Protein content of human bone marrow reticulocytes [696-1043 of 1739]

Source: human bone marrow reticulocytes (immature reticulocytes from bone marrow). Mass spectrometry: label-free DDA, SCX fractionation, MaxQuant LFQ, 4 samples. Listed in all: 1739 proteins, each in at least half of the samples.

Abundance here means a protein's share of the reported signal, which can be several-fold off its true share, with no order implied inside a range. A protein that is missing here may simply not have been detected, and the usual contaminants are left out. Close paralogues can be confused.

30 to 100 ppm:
ACADM; ACO1; ACOT7; ADK; AIFM1; AKR7A2; ALDH16A1; AP2A2; ARHGDIB; ARL4A; ATG2A; ATP1B3; ATP2B4; ATP5MF; ATP5PF; ATP6V1G1/ATP6V1G2; BAG6; BLMH; BSDC1.
C9orf40; CALR; CCNDBP1; CDK1; CLIC4; CMPK2; COPA; COPB2; COPS3; COPS7A; CTPS1; CTSB; CUL1; CUL3; CUTA; CYB5A; DCTN1; DDX6; DNAJA1.
DNAJB1; DNM1L; DNPH1; DRG1; DUT; ECI1; EDF1; EEF1E1; EIF2A; EIF2B1; EIF4A2; EIF4B; EPS15L1; EZR; FAH; FKBP1A; FN3KRP; FOXO3; GCDH.
GID8; GLIPR2; GLUL; GRIPAP1; H2AZ2/H2AZ1; H3C15/H3-4/H3-3A/…; HAT1; HDAC6; HNRNPA2B1; HNRNPF; HSDL2; HYPK; IDE; IFT25; ISOC1; KIF15; KPNA1; KPNA6/KPNA5; LMAN2.
LONP1; LRBA; MAT2A; MAT2B; MGST3; MTAP; MYG1; NAA10; NDUFS1; NDUFS4; NECAP2; NEDD8; NME2; NPL; NRBP1; NSF; NUDT5; NUP93; OPA1.
OTUB1; PAK2; PC; PCK2; PDCD10; PDHA1; PDIA6; PEPD; PFAS; PFDN6; PGM2; PGP; PIN1; PLAA; PNPO; PPA2; PPM1A; PPP1R7; PPP2CA.
PPP6C; PRMT5; PSMB6; PSMB7; PSMD14; PSMG2; PURA; RBM3; RBM8A; RDX; RGCC; RHOG; RILP; RO60; RPL29; RPL36; RPL37A; RTN4; S100A8.
SAR1B; SDHA; SEC22B; SEPTIN7; SFXN1; SGTA; SHMT1; SLC29A1; SNX5; SNX6; SORD; SRP54; STAT5B/STAT5A; STK24; STRN; STX7; TBC1D15; TBCD; TBCEL.
THOP1; TKFC; TOMM70; TPM1; TRIP13; TSNAX; TUBA4A; TXNDC17; UBE2V1; UBXN6; UCHL3; UCHL5; UFM1; UGP2; UMPS; USP7; VBP1; VPS26A; VTA1.
WARS1; WDR26; YBX3; ZC3H15; ZW10.

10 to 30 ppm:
ABCB7; ABHD10; ABHD14B; ACAD9; ACTR3; AIMP2; AK2; AK3; ALDH18A1; ALDH4A1.
ANKFY1; ARHGAP1; ARMC8; ARPC4; ATAD3A; ATP5MG; ATP6V0A1; ATP6V1E1; ATP6V1H; CALCOCO1.
CARS1; CASP8; CD58; CDK2; CHAC2; CHCHD3; CIP2A; CKAP5; CLINT1; CLPB.
CNP; COPE; CORO1C; COX6B1; CPNE1; CPPED1; CUL2; CZIB; DCAF6; DCUN1D1.
DCXR; DDX1; DERA; DHX9; DLAT; DNAJB2; DNAJC13; DNAJC7; DYNC1LI1; EDC4.
EIF2B5; ELOB; ELP1; ENO2; ENOPH1; ENSA; ERP44; EXOC2; FAF1; FAHD1.
FKBP15; FKBP5; FLCN; FLNA; GATD3; GGCT; GNA13; GNAI2/GNAI1; GNPDA1; GPS1.
HBZ; HDGF; HECTD1; HGS; HK1; HNRNPA1/HNRNPA1L2/HNRNPA1L3; INPP5D; IST1; ITGA4; ITGB1.
JPT2; KEL; KPNA3; LAMP2; LAMTOR5; LGALS9; LRRC40; LRRC57; LSM3; LZIC.
LZTFL1; MAVS; MIF; MTCH2; MTPN; MYO18A; NANS; NDUFA4; NDUFA9; NDUFS2.
NDUFV1; NQO2; NUDT1; OGA; OXCT1; PARVB; PDXP; PFDN4; PFKM; PLEK2.
POLDIP2; POMP; PPIB; PPIL3; PREP; PRKAA1; PRKAB1; PRKAG1; PRKCSH; PYM1.
RAB5A; RAB8A; RAP2B; RBBP7; RHOA/RHOC; RIC8A; RPN1; RPS6KA3; SAMD9; SAMM50.
SEC14L4; SEPTIN8; SERPINB1; SH3GL1; SLC25A11; SLC25A21; SLC7A1; SLFN14; SMIM1; SNX9.
SRM; SRP14; SRP68; SRP72; SRXN1; SSBP1; STAU1; STRN3; STXBP2; SUCLG2.
SYNGR2; TARDBP; TBCE; TBK1; TCP11L2; TFG; TIMM44; TNPO2; TOMM22; TOMM40.
TRIM21; TSC22D4; TUBGCP3; UBA3; UBA6; UBE2M; UGGT1; UQCR10; UQCRB; USP24.
VPS28; XPOT.